== Endoplasmic reticulum lipids of RAW 264.7 mouse macrophages after Kdo2-lipid A versus vehicle ==

RAW 264.7 mouse macrophage-like cells were treated for 24 h with Kdo2-lipid A (KLA) or vehicle. KLA is a defined lipopolysaccharide substructure that activates Toll-like receptor 4. Endoplasmic reticulum was then isolated by density fractionation and its membrane lipids were quantified.

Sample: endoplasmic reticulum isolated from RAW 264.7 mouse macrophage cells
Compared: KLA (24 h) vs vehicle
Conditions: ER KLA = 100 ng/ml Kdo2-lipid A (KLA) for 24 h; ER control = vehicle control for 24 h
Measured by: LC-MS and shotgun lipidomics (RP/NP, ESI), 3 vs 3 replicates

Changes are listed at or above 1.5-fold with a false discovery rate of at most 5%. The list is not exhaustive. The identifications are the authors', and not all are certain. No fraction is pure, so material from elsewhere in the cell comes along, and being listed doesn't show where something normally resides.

Of 207 compounds tested, 2 were higher and none lower in “ER KLA” than in “ER control”.

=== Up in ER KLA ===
Lanosterol: 18×, 3/3 agree.

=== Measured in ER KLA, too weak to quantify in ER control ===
PI 40:3: 3/3 replicates.

Lanosterol is the first cyclic sterol on the route to cholesterol. Its strong accumulation points to altered flux through the later, demethylation steps of sterol synthesis in activated macrophages.